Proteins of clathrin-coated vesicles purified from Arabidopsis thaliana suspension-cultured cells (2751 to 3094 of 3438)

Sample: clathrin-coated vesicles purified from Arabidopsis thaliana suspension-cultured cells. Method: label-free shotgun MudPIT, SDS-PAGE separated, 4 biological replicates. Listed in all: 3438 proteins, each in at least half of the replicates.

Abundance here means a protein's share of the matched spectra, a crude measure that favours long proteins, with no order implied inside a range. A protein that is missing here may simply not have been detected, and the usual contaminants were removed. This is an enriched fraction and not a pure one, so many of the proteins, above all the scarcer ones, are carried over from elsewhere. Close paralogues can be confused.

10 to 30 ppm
ALIS1 (ALA-interacting subunit 1); ARI7 (Probable E3 ubiquitin-protein ligase ARI7); At1g31460 (unknown protein); At1g48570 (zinc finger (Ran-binding) family protein); At1g53440 (Probable LRR receptor-like serine/threonine-protein kinase At1g53440); At1g70180 (Sterile alpha motif (SAM) domain-containing protein); AT1G75670 (DNA-directed RNA polymerases); At2g05830 (Methylthioribose-1-phosphate isomerase); At3g46220 (E3 UFM1-protein ligase 1 homolog); At4g08520 (Coatomer subunit zeta-3); At4g12735 (unknown protein); At4g16490 (ARM repeat superfamily protein); At4g32940 (Vacuolar-processing enzyme gamma-isozyme); AT4G37090 (unknown protein); At5g40640 (unknown protein); AT5G41970.1 (Metal-dependent protein hydrolase).
At5g44290 (Protein kinase domain-containing protein); CDKB1-2 (Cyclin-dependent kinase B1-2); CDKB2-1 (Cyclin-dependent kinase B2-1); ERF1-3 (Eukaryotic peptide chain release factor subunit 1-3); ETFB (Electron transfer flavoprotein subunit beta, mitochondrial); FEI2 (LRR receptor-like serine/threonine-protein kinase FEI 2); GDH1 (Glutamate dehydrogenase 1); GET3A (ATPase GET3A); GRP23 (Pentatricopeptide repeat-containing protein At1g10270); PLPZETA2 (Phospholipase D zeta 2); PRA1F3 (PRA1 family protein F3); RPS10 (Small ribosomal subunit protein uS10m); SLP2 (Shewanella-like protein phosphatase 2); THO7B (THO complex subunit 7B); TPS7 (Probable alpha,alpha-trehalose-phosphate synthase [UDP-forming] 7).

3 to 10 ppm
4CL1 (4-coumarate--CoA ligase 1); ABCB20 (ABC transporter B family member 20): usual location: membrane; ABCB25 (ABC transporter B family member 25, mitochondrial): usual location: mitochondrion; ABCI17 (ABC transporter I family member 17); ABIL2/ABIL3 (Protein ABIL2): usual location: cytoplasm and cytoskeleton; ACH2 (Acyl-CoA hydrolase 2): usual location: peroxisome; ACX1 (Peroxisomal acyl-coenzyme A oxidase 1): usual location: peroxisome; AERO2 (Endoplasmic reticulum oxidoreductin-2): usual location: endoplasmic reticulum; AFC3 (Serine/threonine-protein kinase AFC3); AGO5 (Protein argonaute 5); AHA4 (ATPase 4, plasma membrane-type): usual location: cell membrane; AHL11 (AT-hook motif nuclear-localized protein 11): usual location: nucleus; AHL4 (AT-hook motif nuclear-localized protein 4): usual location: nucleus; AKHSDH1 (Bifunctional aspartokinase/homoserine dehydrogenase 1, chloroplastic): usual location: plastid and chloroplast.
AKHSDH2 (Bifunctional aspartokinase/homoserine dehydrogenase 2, chloroplastic): usual location: plastid and chloroplast; AKR4C10 (Aldo-keto reductase family 4 member C10); ALA6/ALA7 (Phospholipid-transporting ATPase 6): usual location: cell membrane and endomembrane system; ALDH3I1 (Aldehyde dehydrogenase family 3 member I1, chloroplastic): usual location: plastid and chloroplast; ALE2 (Receptor-like serine/threonine-protein kinase ALE2): usual location: cell membrane; At1g04430 (Probable methyltransferase PMT8): usual location: Golgi; At1g04900 (Protein of unknown function (DUF185)); At1g04970 (Putative BPI/LBP family protein At1g04970); At1g05840 (Eukaryotic aspartyl protease family protein); At1g07740 (Pentatricopeptide repeat-containing protein At1g07740, mitochondrial): usual location: mitochondrion; At1g09640 (Probable elongation factor 1-gamma 1); At1g09900 (Pentatricopeptide repeat-containing protein At1g09900); At1g11300 (G-type lectin S-receptor-like serine/threonine-protein kinase At1g11300): usual location: cell membrane; AT1G17100.1 (SOUL heme-binding family protein).
AT1G18270 (ketose-bisphosphate aldolase class-II family protein); AT1G27760.3 (interferon-related developmental regulator family protein / IFRD protein family); At1g32190 (alpha/beta-Hydrolases superfamily protein); At1g36280 (Adenylosuccinate lyase); At1g41830 (SKU5-similar 6); At1g48090 (calcium-dependent lipid-binding family protein); At1g51650 (ATP synthase subunit epsilon, mitochondrial): usual location: mitochondrion; At1g52310 (C-type lectin receptor-like tyrosine-protein kinase At1g52310): usual location: cell membrane; At1g53240 (Malate dehydrogenase 1, mitochondrial): usual location: mitochondrion; At1g59218 (Resistance protein RPP13); At1g64650 (Major facilitator superfamily protein); AT1G65150 (TRAF-like family protein); At1g66530 (Arginine--tRNA ligase, cytoplasmic): usual location: cytoplasm and cytosol; At1g68300 (Adenine nucleotide alpha hydrolases-like superfamily protein).
At1g77220 (Protein LAZ1 homolog 1): usual location: membrane; At1g77260 (Probable methyltransferase PMT10): usual location: Golgi; At2g01070 (Lung seven transmembrane receptor family protein); At2g19090 (Protein of unknown function (DUF630 and DUF632)); At2g20050/At2g20040 (Protein phosphatase 2C and cyclic nucleotide-binding/kinase domain-containing protein); AT2G20550 (HSP40/DnaJ peptide-binding protein); At2g22230 (Thioesterase superfamily protein); At2g27090 (Protein of unknown function (DUF630 and DUF632)); At2g30270 (Protein LURP-one-related 7); At2g30530 (unknown protein); At2g32600 (hydroxyproline-rich glycoprotein family protein); At2g33210 (Chaperonin CPN60-like 1, mitochondrial): usual location: mitochondrion; At2g34570 (PIN domain-like family protein); At2g34750 (RNA polymerase I specific transcription initiation factor RRN3 protein).
At2g37160 (Transducin/WD40 repeat-like superfamily protein); At2g38000 (chaperone protein dnaJ-related); At2g43610 (Endochitinase At2g43610); At2g46060 (Uncharacterized protein At2g46060); At2g46230 (PIN domain-like family protein); At3g03270 (Adenine nucleotide alpha hydrolases-like superfamily protein); At3g04600 (Tryptophan--tRNA ligase, cytoplasmic): usual location: cytoplasm and cytosol; At3g06320 (50S ribosomal protein L33, chloroplastic); AT3G06670.2 (binding); At3g07570 (Cytochrome b561 and DOMON domain-containing protein At3g07570): usual location: membrane; AT3G07750.1 (3'-5'-exoribonuclease family protein); At3g07790 (DGCR14-related); AT3G11450.1 (DnaJ domain); AT3G12480.1 (nuclear factor Y, subunit C11).
At3g19370 ((thale cress) hypothetical protein); At3g20230 (Ribosomal L18p/L5e family protein); At3g20790 (NAD(P)-binding Rossmann-fold superfamily protein); At3g26410 (methyltransferases); At3g26600 (armadillo repeat only 4); At3g26730 (RING/U-box superfamily protein); At3g27770 (Transmembrane protein); AT3G29400.1 (exocyst subunit exo70 family protein E1); At3g45620 (Transducin/WD40 repeat-like superfamily protein); At3g51730 (saposin B domain-containing protein); At3g53970 (Probable proteasome inhibitor); At3g54190 (Transducin/WD40 repeat-like superfamily protein); At3g56510 (RRM domain-containing protein); At3g58140 (Phenylalanine--tRNA ligase, chloroplastic/mitochondrial): usual location: plastid and chloroplast.
At3g58180 (Deoxyhypusine hydroxylase); At3g58520 (Ubiquitin carboxyl-terminal hydrolase family protein); At3g60260 ((thale cress) hypothetical protein); At3g61180 (RING/U-box superfamily protein); At4g11860 (Protein of unknown function (DUF544)); At4g13360 (3-hydroxyisobutyryl-CoA hydrolase-like protein 3, mitochondrial): usual location: mitochondrion; At4g22690 (cytochrome P450, family 706, subfamily A, polypeptide 1); AT4G22850 (SNARE associated Golgi protein family); At4g22980 (FUNCTIONS IN: molecular_function unknown); At4g23620 (Ribosomal protein L25/Gln-tRNA synthetase, anti-codon-binding domain); At4g24760 (alpha/beta-Hydrolases superfamily protein); AT4G25770 (alpha/beta-Hydrolases superfamily protein); At4g27585 (SPFH/Band 7/PHB domain-containing membrane-associated protein family); At4g31010 (CRS2-associated factor 1, mitochondrial): usual location: mitochondrion.
At4g32050 (neurochondrin family protein); At4g32350 (Regulator of Vps4 activity in the MVB pathway protein); AT4G35730.1 (Regulator of Vps4 activity in the MVB pathway protein); At5g01950 (Leucine-rich repeat protein kinase family protein); At5g05180 (Myosin heavy chain, striated protein); At5g08160 (serine/threonine protein kinase 3); At5g10050 (NAD(P)-binding Rossmann-fold superfamily protein); AT5G13420.1 (Aldolase-type TIM barrel family protein); At5g13450 (ATP synthase subunit O, mitochondrial): usual location: mitochondrion; AT5G14030.1 (translocon-associated protein beta (TRAPB) family protein); At5g14720 (Protein kinase superfamily protein); At5g16420 (Pentatricopeptide repeat-containing protein At5g16420, mitochondrial): usual location: mitochondrion; AT5G17440.1 (LUC7 related protein); AT5G17930.1 (MIF4G domain-containing protein / MA3 domain-containing protein).
At5g18190 (Protein kinase family protein); At5g18200 (ADP-glucose phosphorylase); At5g20140 (SOUL heme-binding family protein); At5g24680 (Peptidase C78, ubiquitin fold modifier-specific peptidase 1/ 2); At5g24690 (Protein of unknown function (DUF3411)); At5g27730 (Protein of unknown function (DUF1624)); AT5G38720.1 (unknown protein); At5g39800 (Mitochondrial ribosomal protein L27); AT5G40270.1 (HD domain-containing metal-dependent phosphohydrolase family protein); At5g45160 (Protein ROOT HAIR DEFECTIVE 3 homolog 2): usual location: endoplasmic reticulum; At5g48480 (Uncharacterized protein At5g48480); AT5G50340.1 (ATP-dependent peptidases); AT5G51350.1 (Leucine-rich repeat transmembrane protein kinase family protein); At5g52340 (exocyst subunit exo70 family protein A2).
AT5G52580 (RabGAP/TBC domain-containing protein); At5g55670 (RNA-binding (RRM/RBD/RNP motifs) family protein); At5g57410 (Afadin/alpha-actinin-binding protein); AT5G63620.1 (GroES-like zinc-binding alcohol dehydrogenase family protein); At5g66470 (GTPase ERA-like, chloroplastic): usual location: plastid and chloroplast; ATG13A (Autophagy-related protein 13a): usual location: cytoplasmic vesicle and autophagosome; ATG6 (Beclin-1-like protein): usual location: cytoplasm and cytoskeleton; atpF (ATP synthase subunit b, chloroplastic): usual location: plastid and chloroplast; AVT1A (Amino acid transporter AVT1A): usual location: membrane; B'BETA (Serine/threonine protein phosphatase 2A 57 kDa regulatory subunit B' beta isoform): usual location: nucleus and cytoplasm; BRR2C (DExH-box ATP-dependent RNA helicase DExH14): usual location: nucleus; CALS2 (Callose synthase 2): usual location: cell membrane; CAT4 (Cationic amino acid transporter 4, vacuolar): usual location: vacuole; CATHB3 (Cathepsin B-like protease 3): usual location: vacuole.
CGR2 (Probable pectin methylesterase CGR2): usual location: Golgi; CKB1 (Casein kinase II subunit beta-1): usual location: cytoplasm and cytosol; CLPP5 (ATP-dependent Clp protease proteolytic subunit 5, chloroplastic): usual location: plastid and chloroplast; CNGC12 (Probable cyclic nucleotide-gated ion channel 12): usual location: cell membrane; CPK15 (Calcium-dependent protein kinase 15): usual location: membrane; CPK29 (Calcium-dependent protein kinase 29): usual location: membrane; CRK1 (CDPK-related kinase 1): usual location: membrane; CRLK2 (Calcium/calmodulin-regulated receptor-like kinase 2): usual location: cell membrane; CSE (Caffeoylshikimate esterase): usual location: cell membrane; CSLA2 (Glucomannan 4-beta-mannosyltransferase 2): usual location: Golgi; CURT1A (Protein CURVATURE THYLAKOID 1A, chloroplastic): usual location: plastid and chloroplast; CYCL1-1 (Cyclin-L1-1): usual location: nucleus; CYP22 (Peptidyl-prolyl cis-trans isomerase CYP22); CYP71B6 (Cytochrome P450 71B6): usual location: membrane.
CYP74A (Allene oxide synthase, chloroplastic): usual location: plastid and chloroplast; CYT1 (Mannose-1-phosphate guanylyltransferase 1): usual location: cytoplasm and nucleus; DCD (Bifunctional D-cysteine desulfhydrase/1-aminocyclopropane-1-carboxylate deaminase, mitochondrial): usual location: mitochondrion; DCI1 (Delta(3,5)-Delta(2,4)-dienoyl-CoA isomerase, peroxisomal): usual location: peroxisome; DDB2 (Protein DAMAGED DNA-BINDING 2): usual location: nucleus; DHAR1 (Glutathione S-transferase DHAR1, mitochondrial): usual location: mitochondrion and cytoplasm; DIR20 (Dirigent protein 20): usual location: secreted and extracellular space; DRP3B/DRP3A (Dynamin-related protein 3B): usual location: mitochondrion and peroxisome; ECA1 (Calcium-transporting ATPase 1, endoplasmic reticulum-type): usual location: endoplasmic reticulum; ECHIA (Probable enoyl-CoA hydratase 1, peroxisomal): usual location: peroxisome; EER5 (Enhanced ethylene response protein 5): usual location: nucleus; ELM1 (Mitochondrial fission protein ELM1): usual location: mitochondrion; EMB1467 (NADH dehydrogenase [ubiquinone] iron-sulfur protein 1, mitochondrial): usual location: mitochondrion; EMB2247 (Valine--tRNA ligase, chloroplastic/mitochondrial 2): usual location: plastid and chloroplast.
ENGASE2 (Cytosolic endo-beta-N-acetylglucosaminidase 2): usual location: cytoplasm and cytosol; ERDJ3B (DnaJ protein ERDJ3B): usual location: endoplasmic reticulum; EXLA1 (Expansin-like A1): usual location: membrane; EXPB3 (Expansin-B3): usual location: secreted and cell wall; FAD6 (Omega-6 fatty acid desaturase, chloroplastic): usual location: plastid and chloroplast; FBL21 (Putative F-box/LRR-repeat protein 21); FH4 (Formin-like protein 4): usual location: cell membrane; FLA12 (Fasciclin-like arabinogalactan protein 12): usual location: cell membrane; FLA18 (Fasciclin-like arabinogalactan protein 18): usual location: secreted; FLN1 (Fructokinase-like 1, chloroplastic): usual location: plastid and chloroplast; FSD3 (Superoxide dismutase [Fe] 3, chloroplastic): usual location: plastid and chloroplast; FTSH1 (ATP-dependent zinc metalloprotease FTSH 1, chloroplastic): usual location: plastid and chloroplast; G6PD1 (Glucose-6-phosphate 1-dehydrogenase 1, chloroplastic): usual location: plastid and chloroplast; GALT6 (Hydroxyproline O-galactosyltransferase GALT6): usual location: Golgi.
GCL2 (LanC-like protein GCL2); GLCAK2 (Probable glucuronokinase 2); GLX2-1 (Hydroxyacylglutathione hydrolase 1, mitochondrial): usual location: mitochondrion; GSTU7 (Glutathione S-transferase U7): usual location: cytoplasm and cytosol; HIPP06 (Heavy metal-associated isoprenylated plant protein 6): usual location: cell membrane; HIPP34 (Heavy metal-associated isoprenylated plant protein 34); HPAT1 (Hydroxyproline O-arabinosyltransferase 1): usual location: Golgi; HSFA3 (Heat stress transcription factor A-3): usual location: nucleus; HSP90-5 (Heat shock protein 90-5, chloroplastic): usual location: plastid and chloroplast; HVA22I (HVA22-like protein i); IBI1 (Aspartate--tRNA ligase 2, cytoplasmic): usual location: cytoplasm and cytosol; IBS1 (Protein IMPAIRED IN BABA-INDUCED STERILITY 1); ICDH (Peroxisomal isocitrate dehydrogenase [NADP]): usual location: peroxisome; IDH2 (Isocitrate dehydrogenase [NAD] regulatory subunit 2, mitochondrial): usual location: mitochondrion.
ILL1 (IAA-amino acid hydrolase ILR1-like 1): usual location: endoplasmic reticulum; IPP1 (Isopentenyl-diphosphate Delta-isomerase I, chloroplastic): usual location: plastid and chloroplast; IRK (Probable LRR receptor-like serine/threonine-protein kinase IRK): usual location: cell membrane; ITPK3 (Inositol-tetrakisphosphate 1-kinase 3); JMJ24 (E3 ubiquitin-protein ligase JMJ24): usual location: nucleus; KIN13A (Kinesin-like protein KIN-13A): usual location: Golgi and cytoplasm; KIN17 (KIN17-like protein): usual location: nucleus; LA2 (La protein 2): usual location: nucleus and nucleoplasm; LCAT1 (Lecithin-cholesterol acyltransferase-like 1): usual location: membrane; LCBK1 (Sphingoid long-chain bases kinase 1); LCD (L-cysteine desulfhydrase); LECRK55 (L-type lectin-domain containing receptor kinase V.5): usual location: cell membrane; LPEAT1 (Lysophospholipid acyltransferase LPEAT1): usual location: endoplasmic reticulum; LYK3 (LysM domain receptor-like kinase 3): usual location: cell membrane.
MAA3 (Probable helicase MAGATAMA 3): usual location: nucleus; MFP2 (Peroxisomal fatty acid beta-oxidation multifunctional protein MFP2): usual location: glyoxysome and peroxisome; MKK2 (Mitogen-activated protein kinase kinase 2); MRS2-1 (Magnesium transporter MRS2-1): usual location: membrane; MSI2 (WD-40 repeat-containing protein MSI2): usual location: nucleus; MTK (Methylthioribose kinase); MTM1 (Phosphatidylinositol-3-phosphatase myotubularin-1): usual location: cytoplasm and endosome membrane; MURE (UDP-N-acetylmuramoyl-L-alanyl-D-glutamate--2,6-diaminopimelate ligase MurE homolog, chloroplastic): usual location: plastid and chloroplast; NBR1 (Protein NBR1 homolog): usual location: cytoplasm and vacuole; NIT2 (Nitrilase 2): usual location: cell membrane; NOC3 (Nucleolar complex-associated protein 3): usual location: nucleus and nucleolus; NPGR1 (Protein NPGR1); NRG2 (Nitrate regulatory gene2 protein): usual location: nucleus; NRPB7 (DNA-directed RNA polymerase II subunit 7): usual location: nucleus.
OFUT1 (O-fucosyltransferase 1): usual location: Golgi; OFUT30 (O-fucosyltransferase 30): usual location: membrane; OSCA1 (Hyperosmolality-gated Ca2+ permeable channel 1.1): usual location: cell membrane; OST48 (Dolichyl-diphosphooligosaccharide--protein glycosyltransferase 48 kDa subunit): usual location: endoplasmic reticulum; OTU5 (OVARIAN TUMOR DOMAIN-containing deubiquitinating enzyme 5); OVA4 (Tryptophan--tRNA ligase, chloroplastic/mitochondrial): usual location: plastid and chloroplast; P4H7 (Probable prolyl 4-hydroxylase 7): usual location: endoplasmic reticulum; PANK1 (Pantothenate kinase 1); PAP18 (Purple acid phosphatase 18): usual location: secreted; PAP3 (Probable plastid-lipid-associated protein 3, chloroplastic): usual location: plastid and chloroplast; PAP6 (Plastid-lipid-associated protein 6, chloroplastic): usual location: plastid and chloroplast; PAT22 (Probable protein S-acyltransferase 22): usual location: cell membrane and cytoplasmic vesicle membrane; PCBER1 (Phenylcoumaran benzylic ether reductase 1); PDS5E (Sister chromatid cohesion protein PDS5 homolog E): usual location: nucleus.
PER54 (Peroxidase 54): usual location: secreted and vacuole; PHB3 (Prohibitin-3, mitochondrial): usual location: cell membrane and mitochondrion; PHOS32 (Universal stress protein PHOS32): usual location: plastid and chloroplast; PIP2-3 (Aquaporin PIP2-3): usual location: cell membrane; PIRL5 (Plant intracellular Ras-group-related LRR protein 5); PLAT1 (PLAT domain-containing protein 1): usual location: endoplasmic reticulum and plastid; PLDGAMMA1 (Phospholipase D gamma 1): usual location: cytoplasm and membrane; PLL5 (Probable protein phosphatase 2C 4): usual location: nucleus; PP2AB1 (Serine/threonine protein phosphatase 2A 55 kDa regulatory subunit B alpha isoform); PPOX1 (Protoporphyrinogen oxidase 1, chloroplastic): usual location: plastid and chloroplast; PRP31 (U4/U6 small nuclear ribonucleoprotein Prp31 homolog): usual location: nucleus and cajal body; PRP40C (Pre-mRNA-processing protein 40C): usual location: nucleus; PSI3 (Protein PSK SIMULATOR 3): usual location: nucleus; PUMY (Pseudouridine-5'-phosphate glycosidase): usual location: peroxisome.
PURU1 (Formyltetrahydrofolate deformylase 1, mitochondrial): usual location: mitochondrion; PYRR (Riboflavin biosynthesis protein PYRR, chloroplastic): usual location: plastid and chloroplast; QCR7-1 (Cytochrome b-c1 complex subunit 7-1, mitochondrial): usual location: mitochondrion; QPT (Nicotinate-nucleotide pyrophosphorylase [carboxylating], chloroplastic): usual location: plastid and chloroplast; RABF2A (Ras-related protein RABF2a): usual location: endosome membrane and prevacuolar compartment membrane; RABG3D/RABG3C/RABG3F (Ras-related protein RABG3d): usual location: cell membrane; RBL (Protein REBELOTE): usual location: nucleus and nucleolus; RECA (DNA repair protein recA homolog 1, chloroplastic): usual location: plastid and chloroplast; REF6 (Lysine-specific demethylase REF6): usual location: nucleus; RGLG1 (E3 ubiquitin-protein ligase RGLG1): usual location: cell membrane and nucleus; RHL1 (DNA-binding protein RHL1): usual location: nucleus; RIBA1 (Bifunctional riboflavin biosynthesis protein RIBA 1, chloroplastic): usual location: plastid and chloroplast; RID1 (Pre-mRNA-splicing factor ATP-dependent RNA helicase DEAH10): usual location: nucleus and nucleolus; RIDA (Reactive Intermediate Deaminase A, chloroplastic): usual location: plastid and chloroplast.
RPA3A (Replication protein A 14 kDa subunit A): usual location: nucleus; RPL21A (Large ribosomal subunit protein eL21z/eL21y); RPL34A/RPL34B (Large ribosomal subunit protein eL34z); RPL4 (Large ribosomal subunit protein uL4c): usual location: plastid and chloroplast; RPP8L4 (Probable disease resistance RPP8-like protein 4); RPS2D (Small ribosomal subunit protein uS5w); SAD2 (Importin beta-like SAD2): usual location: cytoplasm and nucleus; SBT1.4 (Subtilisin-like protease SBT1.4): usual location: secreted; SCL14 (Scarecrow-like protein 14): usual location: nucleus; SGT1B (Protein SGT1 homolog B): usual location: cytoplasm and nucleus; SIS3 (E3 ubiquitin-protein ligase SIS3): usual location: membrane; SMT1 (Cycloartenol-C-24-methyltransferase); SPDSYN1 (Spermidine synthase 1); SPPA (Serine protease SPPA, chloroplastic): usual location: plastid and chloroplast.
SPS1 (Sucrose-phosphate synthase 1); SQD2 (Sulfoquinovosyl transferase SQD2): usual location: plastid and chloroplast; SSRP1 (FACT complex subunit SSRP1): usual location: nucleus and chromosome; SULTR3;4 (Probable sulfate transporter 3.4): usual location: membrane; SUVR5 (Histone-lysine N-methyltransferase SUVR5): usual location: nucleus and chromosome; SWAP1 (SUPPRESSOR-OF-WHITE-APRICOT/SURP RNA-binding domain containing protein 1): usual location: nucleus; SWI3D (SWI/SNF complex subunit SWI3D): usual location: nucleus; SYP73 (Syntaxin-73): usual location: membrane; TGA2 (Transcription factor TGA2): usual location: nucleus; TGD2 (Protein TRIGALACTOSYLDIACYLGLYCEROL 2, chloroplastic): usual location: plastid and chloroplast; TGH (G patch domain-containing protein TGH): usual location: nucleus and nucleoplasm; TIC55 (Protein TIC 55, chloroplastic): usual location: plastid and chloroplast; TIF3K1 (Eukaryotic translation initiation factor 3 subunit K): usual location: cytoplasm; TOC75-4 (Protein TOC75-4, chloroplastic): usual location: plastid and chloroplast.
TOM1 (Tobamovirus multiplication protein 1): usual location: vacuole; TOR (Serine/threonine-protein kinase TOR): usual location: cytoplasm and nucleus; TPK1 (Two-pore potassium channel 1): usual location: vacuole; TPL (Protein TOPLESS): usual location: nucleus; TRN1 (Protein TORNADO 1): usual location: membrane; UBC27 (Ubiquitin-conjugating enzyme E2 27); UCH1 (Ubiquitin carboxyl-terminal hydrolase): usual location: nucleus and cytoplasm; UCH2 (Ubiquitin carboxyl-terminal hydrolase 2): usual location: nucleus and cytoplasm; UGT73B4 (UDP-glycosyltransferase 73B4); VDAC4 (Mitochondrial outer membrane protein porin 4): usual location: cell membrane and mitochondrion; VIII-1 (Myosin-1): usual location: cell junction and plasmodesma; VOZ2 (Transcription factor VOZ2): usual location: cytoplasm and nucleus; VPS51 (Vacuolar protein sorting-associated protein 51 homolog): usual location: Golgi and recycling endosome; VPS52 (Vacuolar protein sorting-associated protein 52 A): usual location: Golgi and endosome membrane.
VTE4 (Tocopherol O-methyltransferase, chloroplastic): usual location: plastid and chloroplast; WDR5A (COMPASS-like H3K4 histone methylase component WDR5A): usual location: nucleus; XPB2 (General transcription and DNA repair factor IIH helicase/translocase subunit XPB2): usual location: nucleus; XPO1B (Protein EXPORTIN 1B): usual location: nucleus and nuclear pore complex; XXT2 (Xyloglucan 6-xylosyltransferase 2): usual location: Golgi.